# Rtn4 (Reticulon-4) in Rattus norvegicus

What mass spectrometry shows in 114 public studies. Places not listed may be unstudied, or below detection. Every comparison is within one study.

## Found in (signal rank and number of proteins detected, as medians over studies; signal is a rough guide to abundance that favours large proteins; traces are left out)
• cultured neuronal cells: rank 75 of 6300 (1 study)
• Sertoli cells: rank 95 of 4400 (1 study)
• cortical neurons: rank 92 of 3300 (2 studies, 87 to 98)
• blood: rank 61 of 1400 (1 study)
• cardiomyocytes: rank 130 of 3500 (4 studies, 90 to 160)
• oligodendrocyte precursor cells: rank 130 of 3400 (1 study)
• trigeminal ganglion: rank 160 of 4800 (1 study)
• cerebellar white matter: rank 170 of 4900 (1 study)
• primitive heart tube: rank 240 of 7100 (1 study)
• retina: rank 77 of 690 (1 study)
• neurointermediate lobe of pituitary: rank 250 of 7400 (2 studies, 250 to 260)
• atrial cardiomyocytes: rank 200 of 4400 (1 study)
• cardiomyocyte-neuron co-culture: rank 150 of 2500 (1 study)
• NR8383 cells: rank 180 of 3700 (2 studies, 130 to 240)
• medial amygdala: rank 220 of 4500 (1 study)
• cerebral cortex: rank 220 of 3900 (1 study)
• spinal cord: rank 270 of 5500 (4 studies, 78 to 430)
• NR8383 macrophages: rank 140 of 1300 (1 study)
• hippocampus: rank 260 of 4200 (10 studies, middle half 220 to 370)
• heart primordium: rank 360 of 7200 (1 study)
• neocortex: rank 250 of 3300 (1 study)
• cerebellum molecular layer: rank 350 of 5100 (1 study)
• lateral septum: rank 330 of 3800 (1 study)
• skeletal muscle: rank 280 of 2600 (2 studies, 150 to 410)
• brain: rank 330 of 3200 (9 studies, middle half 280 to 460)
• frontal cortex: rank 450 of 5800 (2 studies, 320 to 580)
• spermatocytes: rank 400 of 4300 (1 study)
• heart ventricle: rank 290 of 2100 (1 study)
• cardiac fibroblasts: rank 340 of 2800 (1 study)
• left atrium: rank 490 of 5600 (1 study)
• right atrium: rank 520 of 5700 (1 study)
• gastrocnemius muscle: rank 140 of 400 (1 study)
• INS-1E cells: rank 550 of 6300 (2 studies, 520 to 590)
• spermatids: rank 460 of 4200 (1 study)
• bone marrow mesenchymal stromal cells: rank 620 of 7300 (1 study)
• astrocytes: rank 340 of 2200 (2 studies, 340 to 350)
• lung: rank 530 of 5100 (3 studies, 350 to 560)
• glomerulus: rank 580 of 6200 (1 study)
• nucleus accumbens: rank 580 of 5900 (2 studies, 500 to 670)
• left ventricle: rank 590 of 5400 (1 study)
• heart left ventricle: rank 470 of 3300 (4 studies, 330 to 750)
• visual cortex: rank 370 of 1900 (1 study)
• C6 cells: rank 280 of 1100 (2 studies, 260 to 300)
• RCS cells: rank 510 of 3400 (1 study)
• heart: rank 600 of 4000 (11 studies, middle half 440 to 670)
• PC12 cells: rank 590 of 3700 (2 studies, 110 to 1100)
• medial prefrontal cortex: rank 650 of 4500 (1 study)
• periodontal ligament: rank 250 of 600 (1 study)
• right ventricle: rank 580 of 3200 (2 studies, 410 to 740)
• spinal dorsal horn: rank 430 of 1700 (1 study)
• tibialis anterior muscle: rank 280 of 640 (1 study)
• muscle: rank 440 of 1400 (1 study)
• biotube graft: rank 460 of 1600 (1 study)
• kidney tubules: rank 1100 of 5900 (1 study)
• plantaris muscle: rank 500 of 1100 (1 study)
• R28 cells: rank 980 of 4200 (1 study)
• prostate: rank 950 of 3900 (1 study)
• cochlea: rank 700 of 2000 (1 study)
• spleen: rank 810 of 2600 (1 study)
• INS-1 832/13 cells: rank 940 of 3200 (1 study)
• kidney: rank 1100 of 4000 (6 studies, 680 to 1300)
• colon: rank 790 of 1800 (1 study)
• liver microtissues: rank 580 of 880 (1 study)
• testis: rank 1100 of 3000 (4 studies, 780 to 1600)
• submandibular gland: rank 1400 of 4700 (1 study)
• INS-1 cells: rank 1500 of 5000 (1 study)
• liver: rank 1700 of 3300 (7 studies, 1400 to 2600)
• primary hepatocytes: rank 1500 of 2200 (1 study)

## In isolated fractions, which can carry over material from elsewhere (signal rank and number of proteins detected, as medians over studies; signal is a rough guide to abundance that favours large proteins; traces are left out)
• cultured neurons, membranes: rank 45 of 2300 (1 study)
• hippocampus, synaptoneurosomes: rank 66 of 3800 (1 study)
• cardiomyocytes, membranes and myofilaments: rank 46 of 1500 (1 study)
• prefrontal cortex, synaptosomes: rank 120 of 1800 (1 study)
• L6 myoblasts, membranes: rank 220 of 6200 (1 study)
• INS-1E cells, membranes: rank 270 of 9300 (1 study)
• frontal cortex, synaptosomes: rank 280 of 6700 (1 study)
• striatum, membranes: rank 190 of 2400 (1 study)
• brain, synaptic vesicles: rank 230 of 2300 (2 studies, 190 to 260)
• PC12 cells, culture medium: rank 170 of 1200 (1 study)
• right ventricle, mitochondria: rank 540 of 2500 (1 study)
• hippocampus, synaptosomes: rank 520 of 2100 (1 study)
• liver, microsomes: rank 1000 of 5400 (1 study)
• INS-1E cells, nucleus: rank 1600 of 9300 (1 study)

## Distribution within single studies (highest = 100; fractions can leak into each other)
• skeletal muscle 100, brain 43, lung 25, heart 11, down to liver 3
• skeletal muscle 100, kidney 66, lung 64, testis 44
• fractions of INS-1E cells: membranes 100, whole 49, nucleus 17, cytoplasm 2

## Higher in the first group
• angiotumoroid (tumor cells plus microvascular fragments) vs microvascular fragment spheroid [angiotumoroids of primary rat breast tumor cells co-cultured with adipose-derived microvascular fragments in low-attachment culture vs spheroids of rat adipose-derived microvascular fragments grown in low-attachment culture]: 1.9× (n=4)
• myocardial infarction vs sham operation, 15 days after operation [heart tissue of rats]: 3× (n=3)
• 15 days vs day of myocardial infarction, untreated [heart tissue of rats]: 3.8× (n=3)

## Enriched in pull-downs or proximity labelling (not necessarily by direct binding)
• UV crosslinking vs no UV, after pacSph labelling [streptavidin pull-downs of pacSph-labelled sphingolipid-protein complexes from Sgpl1-knockout rat Ins1E cells]: 5.4× (n=4, technical repeats)

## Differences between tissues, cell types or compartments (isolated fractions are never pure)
• cardiac fibroblasts vs cardiomyocytes [Rattus norvegicus]: 2.8× lower (n=3)
• defect callus with scaffold vs contralateral bone, diabetic rats, 21 days [femoral bone tissue of rats]: 1.8× higher (n=4)
• cytoplasm vs total lysate [Rattus norvegicus INS-1E cells]: 26× lower (n=3)
• membrane fraction vs total lysate [Rattus norvegicus INS-1E cells]: 1.7× higher (n=3)
• nucleus vs total lysate [Rattus norvegicus INS-1E cells]: 3× lower (n=3)
• kidney vs lung [Rattus norvegicus]: 3.3× lower (n=8, technical repeats)
• tubules vs glomeruli, after ex vivo perifusion [Rattus norvegicus]: 2.4× lower (n=3)
• liver vs brain [Rattus norvegicus]: 16× lower (n=8, technical repeats)
• skeletal muscle vs liver, both fresh frozen [Rattus norvegicus]: 6× higher (n=4)
• skeletal muscle vs heart [Rattus norvegicus]: 10× higher (n=8, technical repeats)
• leg muscle vs kidney [Rattus norvegicus]: 1.6× higher (n=4)
• testis vs liver, both fresh frozen [Rattus norvegicus]: 1.8× higher (n=4)

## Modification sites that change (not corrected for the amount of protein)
• S244 phosphorylation (Q9JK11): thapsigargin vs untreated [differentiated rat L6 myotubes]: 6× higher (n=4)
• S295 phosphorylation (Q9JK11): hyperosmotic stress vs untreated [differentiated rat L6 myotubes]: 5.8× higher (n=3)
• S329 phosphorylation (Q9JK11): hyperosmotic stress vs untreated [differentiated rat L6 myotubes]: 2.4× higher (n=3)
• S407 phosphorylation (Q9JK11): hyperosmotic stress vs untreated [differentiated rat L6 myotubes]: 2.7× higher (n=3)
• S412 and/or S417 phosphorylation (Q9JK11): aripiprazole vs untreated [differentiated rat L6 myotubes]: quantified only in aripiprazole (n=4)
• S836 phosphorylation (Q9JK11): thapsigargin vs untreated [differentiated rat L6 myotubes]: quantified only in thapsigargin (n=4)
• S906 phosphorylation (Q9JK11): hyperosmotic stress vs untreated [differentiated rat L6 myotubes]: 3.4× higher (n=3)
• S954 phosphorylation (Q9JK11): hyperosmotic stress vs untreated [differentiated rat L6 myotubes]: 2.2× higher (n=3)
• T252 phosphorylation (Q9JK11): thapsigargin vs untreated [differentiated rat L6 myotubes]: quantified only in thapsigargin (n=4)
• T429 phosphorylation (Q9JK11): thapsigargin vs untreated [differentiated rat L6 myotubes]: 1.6× lower (n=4)
• T832 phosphorylation (Q9JK11): thapsigargin vs untreated [differentiated rat L6 myotubes]: quantified only in thapsigargin (n=4)